## Phosphatidylethanolamines and ceramides in human temporal pole from donors without Alzheimer's disease

Postmortem Brodmann area 38 tissue from donors without Alzheimer's disease was analysed by direct-infusion shotgun lipidomics in negative ion mode. This mode covers phosphatidylethanolamines, including ether-linked plasmalogens, and ceramides. Plasmalogens carry a vinyl-ether chain at the first glycerol position and are especially abundant in myelin and neuronal membranes.

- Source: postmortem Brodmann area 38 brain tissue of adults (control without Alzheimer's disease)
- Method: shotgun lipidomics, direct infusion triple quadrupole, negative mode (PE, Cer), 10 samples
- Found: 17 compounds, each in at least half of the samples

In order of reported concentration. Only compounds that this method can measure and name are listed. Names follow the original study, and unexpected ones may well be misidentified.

- PE P-18:0/22:6
- PE P-18:1/20:4
- PE P-18:0/22:5
- PE P-18:1/18:1
- PE P-18:1/22:6
- PE 16:0_22:6
- Cer 18:1;O2/18:0
- PE P-18:1/16:0
- PE 18:1_22:6
- PE P-16:0/20:4
- PE 16:0_18:1
- PE P-20:1/18:1
- Cer 18:1;O2/24:1
- Cer 18:1;O2/28:2
- Cer 18:1;O2/28:1
- Cer 18:1;O2/20:0
- Cer 18:1;O2/24:2;O

Plasmalogen ethanolamines dominate, led by the species with a stearyl vinyl-ether chain and docosahexaenoic acid. Arachidonic-, docosapentaenoic- and oleic-acid plasmalogens follow. Stearoyl ceramide is the most prominent ceramide, a typical feature of brain.